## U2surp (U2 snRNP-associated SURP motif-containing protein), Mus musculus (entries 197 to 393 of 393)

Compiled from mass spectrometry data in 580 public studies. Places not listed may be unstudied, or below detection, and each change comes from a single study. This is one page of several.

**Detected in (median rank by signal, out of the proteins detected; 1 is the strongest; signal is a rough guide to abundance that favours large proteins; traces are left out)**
• synovial fluid cells; no. 1600 of 3100 (1 study)
• pancreatic islets; no. 2200 of 5900 (5 studies, 1500 to 2500)
• heart; no. 1900 of 4700 (11 studies, middle half 1900 to 2400)
• immortalized macrophages; no. 1200 of 1900 (1 study)
• lung neutrophils; no. 1800 of 4000 (2 studies, 1000 to 2600)
• paw skin; no. 2400 of 6900 (2 studies, 1900 to 2900)
• colon (Mus musculus with Citrobacter rodentium); no. 2000 of 4700 (1 study)
• peritoneal exudate cells; no. 2000 of 4700 (1 study)
• cerebral cortex; no. 2400 of 6600 (9 studies, middle half 1400 to 2500)
• small intestine; no. 2300 of 6000 (2 studies, 2200 to 2400)
• heart left ventricle; no. 2100 of 5100 (1 study)
• peritoneal macrophages; no. 2500 of 6800 (1 study)
• large intestine; no. 2600 of 7300 (1 study)
• kidney tubules; no. 2300 of 6100 (2 studies, 810 to 3900)
• superior mesenteric artery; no. 1500 of 2400 (1 study)
• astrocytes; no. 2500 of 6800 (2 studies, 2400 to 2600)
• forepaw; no. 1800 of 3500 (1 study)
• lens; no. 1700 of 3100 (2 studies, 1500 to 1900)
• cultured microglia; no. 2600 of 7000 (1 study)
• brown adipose tissue; no. 2400 of 6000 (5 studies, 1500 to 4000)
• pancreatic cancer organoids; no. 2200 of 5100 (1 study)
• peritoneal mast cells; no. 2100 of 4700 (1 study)
• cortical thymic epithelial cells; no. 1700 of 2900 (1 study)
• kidney; no. 2400 of 5800 (18 studies, middle half 1900 to 2800)
• colon; no. 2200 of 4800 (7 studies, 870 to 3400)
• pericytes; no. 2200 of 5000 (1 study)
• liver; no. 2300 of 5300 (63 studies, middle half 1700 to 2800)
• fetal liver HSPCs; no. 1900 of 3800 (1 study)
• blood myeloid cells; no. 2500 of 6000 (1 study)
• aorta; no. 2200 of 4600 (2 studies, 1400 to 3000)
• jejunum; no. 2400 of 5400 (3 studies, 1400 to 3500)
• rectus femoris muscle; no. 1700 of 2700 (1 study)
• hippocampus; no. 2500 of 5800 (17 studies, middle half 2300 to 2900)
• hippocampal CA pyramidal cell layer; no. 2100 of 3800 (1 study)
• pancreas; no. 2900 of 7400 (2 studies, 2400 to 3400)
• cortico-hippocampal neurons; no. 2200 of 4000 (1 study)
• full-grown oocytes; no. 2200 of 4200 (1 study)
• Hoxb8-derived neutrophils; no. 2200 of 3900 (1 study)
• cardiomyocytes; no. 2700 of 5800 (2 studies, 2400 to 3100)
• diaphragm; no. 2800 of 6100 (1 study)
• primary hepatocytes; no. 2600 of 4900 (2 studies, 2200 to 3000)
• subcutaneous white adipose tissue; no. 2900 of 6100 (3 studies, 1800 to 3800)
• gonadal adipose tissue; no. 2900 of 6400 (1 study)
• soleus muscle; no. 2600 of 5000 (3 studies, 2500 to 3200)
• calvarial osteoblasts; no. 2600 of 4800 (1 study)
• submandibular gland; no. 2300 of 3900 (1 study)
• dorsal root ganglion; no. 3400 of 7900 (3 studies, 3100 to 3400)
• epididymal white adipose tissue; no. 2800 of 5500 (2 studies)
• thoracic aorta; no. 3400 of 7900 (1 study)
• thalamus; no. 3600 of 8800 (1 study)
• sublingual gland; no. 2400 of 3900 (1 study)
• gonadal white adipocytes; no. 3400 of 7600 (1 study)
• striatum; no. 3200 of 6500 (5 studies, 1400 to 4000)
• sciatic nerve; no. 3400 of 7100 (2 studies, 3300 to 3400)
• right atrium; no. 3000 of 5500 (2 studies, 2800 to 3200)
• olfactory bulb; no. 2500 of 3600 (3 studies, 1700 to 2700)
• left atrium; no. 3100 of 5300 (2 studies, 2900 to 3300)
• dentate gyrus; no. 3000 of 4700 (1 study)
• sperm; no. 3000 of 4700 (2 studies, 2300 to 3700)
• left ventricle; no. 3100 of 4800 (2 studies, 3000 to 3200)
• prefrontal cortex; no. 3400 of 5600 (4 studies, 3100 to 3600)
• right ventricle; no. 3200 of 4900 (2 studies, 2900 to 3500)
• hypothalamus; no. 3600 of 6300 (5 studies, 860 to 4100)
• adipose tissue; no. 3700 of 6500 (1 study)
• midbrain; no. 3300 of 5100 (1 study)
• hippocampal graft (Homo sapiens with Mus musculus); no. 4600 of 7600 (1 study)

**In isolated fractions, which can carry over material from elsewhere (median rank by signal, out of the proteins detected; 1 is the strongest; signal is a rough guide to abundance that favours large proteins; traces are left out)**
• embryonic fibroblasts, chromatin gradient fraction 2; no. 25 of 1900 (1 study)
• liver, pericentric heterochromatin; no. 71 of 2100 (1 study)
• liver, nucleus; no. 99 of 2800 (1 study)
• mesothelial cells, membranes; no. 170 of 6000 (1 study)
• small intestinal epithelial cells, membranes; no. 210 of 6400 (1 study)
• early differentiated embryonic stem cells, chromatin; no. 180 of 4200 (1 study)
• embryonic stem cells, nuclear extract; no. 180 of 3200 (2 studies, 120 to 240)
• embryonic stem cells, chromatin; no. 190 of 3500 (5 studies, 130 to 790)
• epiblast stem cells, chromatin; no. 210 of 4000 (1 study)
• forebrain excitatory neurons, nucleus; no. 160 of 2100 (1 study)
• brain, nucleus; no. 240 of 3100 (1 study)
• pluripotent stem cells, chromatin; no. 350 of 5600 (1 study)
• brain, pericentric heterochromatin; no. 250 of 2800 (1 study)
• iKras PDAC cells, RNA-bound proteins (OOPS interface); no. 300 of 2200 (1 study)
• embryonic stem cells, nucleus; no. 430 of 4200 (3 studies, 290 to 530)
• cortical neurons, membranes; no. 310 of 2100 (1 study)
• pachytene/diplotene/diakinesis spermatocytes, chromatin; no. 310 of 2000 (1 study)
• M1 myeloid leukemia cells, cell surface; no. 220 of 990 (1 study)
• small intestinal epithelial cells, cytosol; no. 510 of 4900 (1 study)
• leptotene/zygotene spermatocytes, chromatin; no. 350 of 1700 (1 study)
• C2C12 cells, nucleus; no. 670 of 5800 (1 study)
• hepatic stellate cells, membranes; no. 570 of 3900 (1 study)
• embryonic stem cells, mitotic chromosomes; no. 550 of 3100 (1 study)
• mesothelial cells, cytosol; no. 640 of 4200 (1 study)
• bone marrow, membranes; no. 1100 of 8500 (1 study)
• liver, extracellular matrix; no. 640 of 2800 (1 study)
• bone marrow, cytoplasm; no. 1100 of 7300 (1 study)
• retina outer nuclear layer, outer nuclear layer; no. 720 of 3200 (1 study)
• retina, membranes; no. 900 of 4200 (1 study)
• stem cells, chromatin; no. 950 of 4300 (1 study)
• J774 macrophages, light membranes; no. 850 of 3100 (1 study)
• pancreas, soluble fraction; no. 980 of 4000 (1 study)
• liver, nuclear extract; no. 1300 of 6500 (1 study)
• brain endothelial cells, extracellular vesicles; no. 1300 of 4900 (1 study)
• gonadal white adipocytes, culture medium; no. 1700 of 6900 (1 study)
• kidney, nuclear extract; no. 1900 of 7200 (1 study)

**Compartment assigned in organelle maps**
• nucleus, non-chromatin; E14TG2a cells
• nucleus; liver

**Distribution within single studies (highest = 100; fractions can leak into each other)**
• blastocyst 100, morula 6
• blastocyst 100, morula 58, 8-cell embryo 45, 4-cell embryo 30, down to late 2-cell embryo 26
• liver pericentric heterochromatin 100, liver nucleus 49, brain pericentric heterochromatin 25, brain nucleus 22
• tendon 100, muscle-tendon junction 47, skeletal muscle 36
• microglia 100, BV-2 cells 33, cultured microglia 20
• bone marrow 100, spleen 87, lung 69, brain 59, down to heart 23
• paw skin 100, dorsal root ganglion 83, dorsal spinal cord 57, sciatic nerve 37
• fractions of neural stem cells: nucleus 100, whole 32, cytosol 23
• cerebellum 100, olfactory bulb 71, hippocampus 64, frontal cortex 61, down to striatum 50
• fractions of 4T1 cells: small extracellular vesicles 100, large extracellular vesicles 73, 2800 g pellet 67, blebbisomes 42

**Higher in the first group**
• blastocysts from C57BL/6J female x PWK/PhJ male mice, cultured in vitro from 8-cell embryos vs full-grown oocytes of C57BL/6J female mice; blastocyst vs full-grown oocyte: 26x (n=2)
• kidney of adult mice; unilateral ureteral obstruction vs sham operation: 2.5x (n=5)
• lung tissue of mice; bleomycin vs saline, in Vcan heterozygous mice: quantified only in Vcan+/- bleomycin (n=3)
• oocyte-like cells (mini-oocytes) induced in culture from mouse embryonic stem cells vs fully grown oocytes collected from ovaries of mice; 4F mini-oocytes (day 21) vs in vivo fully grown oocytes: 2.4x (n=3)
• oocyte-like cells (mini-oocytes) induced in culture from mouse embryonic stem cells vs fully grown oocytes collected from ovaries of mice; 8F mini-oocytes (day 21) vs in vivo fully grown oocytes: 1.7x (n=3)
• primary hepatocytes isolated from liver of adult male C57BL/6NTac mice and 2D-cultured vs liver of adult male C57BL/6NTac mice; 24 h 2D culture of primary hepatocytes vs whole liver: 1.6x (n=8)
• right ventricle of mice; Pkp2 conditional knockout vs control: 1.4x (n=5)

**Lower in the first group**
• epiblast-like cells differentiated for 48 h from mouse J1 embryonic stem cells vs naive mouse J1 embryonic stem cells cultured in 2i/LIF; epiblast-like cells (48 h differentiation) vs naive embryonic stem cells, both wild type: 2.8x (n=3)
• mouse embryonic stem cell-derived gastruloids; 48 h vs 0 h: 1.6x (n=3)
• neutrophils differentiated from mouse Hoxb8 cells for 4 days vs mouse Hoxb8 cell-derived progenitors, before differentiation; day 4 neutrophils vs day 0 progenitors, control cells: 1.7x (n=3)
• kidney of C57BL/6J mice; 4 weeks vs 1 week of age: 1.7x (n=10)
• cultured primary mouse mast cells; IgE and IL-4 vs untreated: 1.7x (n=4)
• purified monocytic myeloid-derived suppressor cells differentiated ex vivo from bone marrow of C57BL/6 mice vs ex vivo differentiated bone marrow-derived myeloid cells of C57BL/6 mice cultured in B16F0-MCSF conditioned medium; monocytic MDSC vs TAM: quantified only in TAM (n=3)
• oocytes isolated from mouse ovaries; postnatal day 5 vs day 2: 2x (n=6)
• pancreatic islets of female mice; beta-cell Vps41 knockout vs floxed control: 1.5x (n=3)
• superior mesenteric artery of 14-week-old mice; smooth muscle-specific LRP1 knockout vs wild type: quantified only in wild type (n=4)

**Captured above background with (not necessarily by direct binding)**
• brain tissue of wild-type and R6/2 Huntington's disease model mice, co-immunoprecipitation; anti-RBM5 rabbit antibody pull-down vs no-antibody control, wild type: 5.3x (n=4)
• RNA-bound peptides from brain cells of 12-week-old wild-type and R6/2 Huntington's disease model mice; UV cross-linked vs non-cross-linked, wild type: 13x (n=5)
• RNA-bound peptides from brain cells of 12-week-old wild-type and R6/2 Huntington's disease model mice; UV cross-linked vs non-cross-linked, R6/2 model: 8.8x (n=5)
• APEX2 proximity-labelling streptavidin pull-downs from mouse C2C12 myoblasts; Twinkle-K320E-APEX2 vs empty vector: quantified only in K320E-APEX2 (n=3)
• BioID streptavidin pull-downs from cultured mouse cortical neurons; MECP2 BioID pull-down vs luciferase BioID control: 2.6x (n=3)
• anti-GFP pull-downs from nuclear extracts of mouse E14 embryonic stem cells; SPIC-GFP pull-down vs wild-type control pull-down, 2i inhibitors and LIF for 3 days: 2.2x (n=3)
• EU-RNA click-chemistry pull-downs from mouse embryonic stem cells; EU-labelled vs no-EU control, 0 h of NANOG degradation: 5.5x (n=3)
• EU-RNA click-chemistry pull-downs from mouse embryonic stem cells; EU-labelled vs no-EU control, 2 h of NANOG degradation: 27x (n=3)
• EU-RNA click-chemistry pull-downs from mouse embryonic stem cells; EU-labelled vs no-EU control, 6 h of NANOG degradation: 5.2x (n=3)
• streptavidin pull-downs from mouse embryonic stem cells; mTurbo-RBM7 (10 min biotin) vs untagged cells (10 min biotin): 54x (n=3)
• streptavidin pull-downs from mouse gastruloids expressing a p300 proximity-labelling fusion; biotin-labelled p300 proximity pull-down vs no-biotin control: 2.2x (n=3)
• ChIP pull-downs of crosslinked chromatin from mouse liver; TRF2 ChIP vs IgG ChIP: 2.9x (n=4)
• streptavidin pull-downs with biotinylated RNA oligonucleotides from lysate of mouse NSC-34 cells; Biotin-pd7SK pull-down vs scrambled Biotin-scr control: 2.7x (n=3)
• nucleic acid affinity pull-downs from lysates of mouse RAW 264.7 macrophages; poly(A:U) vs poly(U): 2.2x (n=4)
• nucleic acid affinity pull-downs from lysates of mouse RAW 264.7 macrophages; double-stranded ISD vs single-stranded ISD DNA: 7.8x (n=4)
• nucleic acid affinity pull-downs from lysates of mouse RAW 264.7 macrophages; RNA:ISD hybrid vs single-stranded ISD DNA: 15x (n=4)
• Cplx4 peptide affinity purifications from detergent extracts of adult mouse retina; wild-type Cplx4 peptide pull-down vs SNARE-binding-deficient mutant Cplx4 peptide pull-down: 2.7x (n=6, technical repeats)

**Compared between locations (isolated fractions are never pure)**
• Mus musculus; brain capillary fraction vs whole brain lysate: 2.4x higher (n=4)
• Mus musculus; isolated brain endothelial cells vs full brain tissue: 2.4x higher (n=4)
• Mus musculus; cerebellum vs frontal cortex: 1.5x higher (n=8)
• Mus musculus; dentate gyrus granule cells vs CA pyramidal cells: 4.1x higher (n=2)
• fractions of E14 mouse embryonic stem cells; nuclear extract vs cytosolic fraction: 9.3x higher (n=2)
• Mus musculus; kidney vs brain: 1.3x higher (n=2)
• Mus musculus nuclear extract; kidney vs liver, ZT4: 1.6x lower (n=3)
• Mus musculus; liver vs brain: 1.7x higher (n=2)
• Mus musculus nuclear extract; lung vs liver, ZT7: 2.9x lower (n=3)
• mouse neural stem cells; nucleus vs whole cell input: 3.1x higher (n=4)
• mouse neural stem cells; nucleus vs cytosol: 4.4x higher (n=4)
• Mus musculus; outer nuclear layer vs photoreceptor segments, in control mice: 2.6x higher (n=6)
• Mus musculus T-cell blasts; TIS vs parental cell lysate: 2.2x lower (n=3)
• Mus musculus T-cell blasts; exosomes vs parental cell lysate: 3.1x lower (n=3)
• Mus musculus T-cell blasts; TIS vs parental cell lysate: 3.6x lower (n=3)
• Mus musculus T-cell blasts; exosomes vs parental cell lysate: 2.7x lower (n=3)
• soleus muscle of mice, dissected into parts; tendon vs central muscle: 2.7x higher (n=4)
• soleus muscle of mice, dissected into parts; tendon vs muscle-tendon junction: 1.9x higher (n=4)

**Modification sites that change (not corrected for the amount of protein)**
• S202 phosphorylation (Q6NV83): hippocampus of adult male C57BL/6N mice; pilocarpine-induced status epilepticus vs mock treatment, both 4 h after, diazepam given to both: 1.8x lower (n=4)
• S236 phosphorylation (Q6NV83): mouse Ba/F3 pro-B cells expressing JAK2; EPO vs untreated, wild-type JAK2: quantified only in WT untreated (n=4)
• S238 phosphorylation (Q6NV83): mouse Ba/F3 pro-B cells expressing JAK2; JAK2 V617F vs wild-type JAK2, both untreated: 1.7x higher (n=4)
• S238 phosphorylation (Q6NV83): mouse Ba/F3 pro-B cells expressing JAK2; EPO vs untreated, wild-type JAK2: quantified only in WT untreated (n=4)
• S238 phosphorylation (Q6NV83): mouse Ba/F3 pro-B cells expressing JAK2; ruxolitinib and EPO vs EPO alone, wild-type JAK2: quantified only in WT RUX+EPO (n=4)
• S244 phosphorylation (Q6NV83): mouse 3T3-L1 adipocytes differentiated in culture; insulin (100 nM, 10 min) vs no insulin, in control cells: 4.7x higher (n=6)
• S244 phosphorylation (Q6NV83): mouse 3T3-L1 adipocytes differentiated in culture; insulin (100 nM, 10 min) vs no insulin, in dexamethasone-treated cells: 4.2x higher (n=4)
• S244 phosphorylation (Q6NV83): mouse 3T3-L1 adipocytes differentiated in culture; insulin (100 nM, 10 min) vs no insulin, in TNF-treated cells: 4.7x higher (n=4)
• S244 phosphorylation (Q6NV83): mouse 3T3-L1 adipocytes differentiated in culture; insulin (100 nM, 10 min) vs no insulin, in MPQ-treated cells: 5.5x higher (n=4); this study has 3 more such comparisons
• S485 phosphorylation (Q6NV83): mouse embryonic stem cells grown in SILAC medium; etoposide (0.5 µM, 4 h) vs untreated: 3.3x higher (n=2)
• S67 phosphorylation (Q6NV83): 3T3-L1 adipocytes differentiated in culture from fibroblasts; BCNU and auranofin (2 h) vs untreated, both without insulin: 1.6x lower (n=4)
• S67 phosphorylation (Q6NV83): cortex of 4-6 week-old mice; TrkC D240A;D242A knock-in vs wild type: 1.5x lower (n=4)
• S67 phosphorylation (Q6NV83): embryonic hearts of E13.5 mice; Dp1Tyb (three Dyrk1a copies) vs Dp1Tyb with Dyrk1a reduced to two copies: 1.4x higher (n=5)
• S67 phosphorylation (Q6NV83): mouse embryonic stem cells (E14TG2a) differentiated towards epiblast-like cells; 30 min of epiblast-like cell induction vs untreated: 5.2x lower (n=4)
• S67 phosphorylation (Q6NV83): Erk1-knockout, Erk2-null mouse embryonic stem cells expressing analogue-sensitive Erk2 Q103A and inducible cRAF-ErT2; 1-NM-PP1 vs DMSO pretreatment, both with 4OHT induction: 1.5x higher (n=3)
• S67 phosphorylation (UID49371): mouse IB10 embryonic stem cells; 0.1 Gy X-rays vs unirradiated, 0.5 h after irradiation: 1.6x lower (n=6)
• S67 phosphorylation (UID49371): mouse IB10 embryonic stem cells; 0.1 Gy X-rays vs unirradiated, 24 h after irradiation: 1.7x lower (n=6)
• S67 phosphorylation (Q6NV83): quiescent primary lung fibroblasts from mice, grown to confluence in culture; 32 °C vs 37 °C, both in 350 mOsm/l medium: 1.7x higher (n=2)
• S67 phosphorylation (Q6NV83): mouse mammary tumour cells with a conditional p38a (Mapk14) allele, SILAC-labelled cultures, phosphopeptide-enriched; p38a deletion (4-hydroxytamoxifen) vs ethanol vehicle: 1.7x higher (n=7)
• S85 phosphorylation (Q6NV83): cortex of 4-6 week-old mice; TrkC D240A;D242A knock-in vs wild type: 1.7x higher (n=4)
• S85 phosphorylation (Q6NV83): hippocampus of 4-week-old mice; TrkC D240A;D242A knock-in vs wild type: 1.8x higher (n=4)
• S930 phosphorylation (Q6NV83): mouse Ba/F3 pro-B cells expressing JAK2; JAK2 V617F vs wild-type JAK2, both untreated: quantified only in V617F untreated (n=4)
• S930 phosphorylation (Q6NV83): mouse Ba/F3 pro-B cells expressing JAK2; EPO vs untreated, wild-type JAK2: quantified only in WT EPO (n=4)
• S930+S932+S936 phosphorylation (Q6NV83): cortex of 4-6 week-old mice; TrkC D240A;D242A knock-in vs wild type: 1.5x lower (n=4)
• S932 phosphorylation (Q6NV83): mouse embryonic stem cells (E14TG2a) differentiated towards epiblast-like cells; 72 h of epiblast-like cell induction vs untreated: 5.6x higher (n=4)
• S934 phosphorylation (Q6NV83): mouse embryonic stem cells (E14TG2a) differentiated towards epiblast-like cells; 72 h of epiblast-like cell induction vs untreated: 7.7x higher (n=4)
• S969 phosphorylation (Q6NV83): cortex of 4-6 week-old mice; TrkC D240A;D242A knock-in vs wild type: 1.6x lower (n=4)
• S974 phosphorylation (Q6NV83): mouse Ba/F3 pro-B cells expressing JAK2; JAK2 V617F vs wild-type JAK2, both untreated: 2.3x lower (n=4)
• S974 phosphorylation (Q6NV83): embryonic hearts of E13.5 mice; Dp1Tyb (three Dyrk1a copies) vs Dp1Tyb with Dyrk1a reduced to two copies: 1.3x higher (n=5)
• S985 phosphorylation (Q6NV83): hippocampus of adult male C57BL/6N mice; pilocarpine-induced status epilepticus vs mock treatment, both 24 h after, diazepam given to both: 1.7x higher (n=4)
• T5 phosphorylation (Q6NV83): mouse Ba/F3 pro-B cells expressing JAK2 V617F; Ybx1 shRNA knockdown vs non-targeting shRNA: 1.8x higher (n=4)
• T919 phosphorylation (Q6NV83): Erk1-knockout, Erk2-null mouse embryonic stem cells expressing analogue-sensitive Erk2 Q103A and inducible cRAF-ErT2; 4OHT induction of cRAF-ErT2 (2 h) vs non-induced, both with DMSO: 1.5x lower (n=3)